Title: Sus scrofa Hyaluronan binding protein 2 (HABP2)

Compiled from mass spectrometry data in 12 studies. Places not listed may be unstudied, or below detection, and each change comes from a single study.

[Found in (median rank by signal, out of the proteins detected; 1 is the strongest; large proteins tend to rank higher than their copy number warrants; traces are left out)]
• blood plasma | rank 130 of 1000 (1 study)
• granulosa cells | rank 300 of 4300 (1 study)
• lung | rank 700 of 6100 (1 study)
• kidney | rank 560 of 3300 (1 study)
• blood serum | rank 180 of 320 (1 study)
• cerebrospinal fluid | rank 360 of 740 (1 study)
• lung | rank 1400 of 4600 (1 study)
• pancreatic ductal organoids | rank 2100 of 8300 (1 study)
• pancreas | rank 3300 of 6000 (1 study)
• liver | rank 3400 of 5600 (1 study)
• cerebral cortex | rank 3100 of 4600 (1 study)

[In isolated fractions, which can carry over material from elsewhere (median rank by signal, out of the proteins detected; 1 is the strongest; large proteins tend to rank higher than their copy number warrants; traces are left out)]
• blood plasma, depleted of abundant proteins | rank 150 of 1100 (1 study)
• seminal plasma, extracellular vesicles | rank 280 of 1200 (1 study)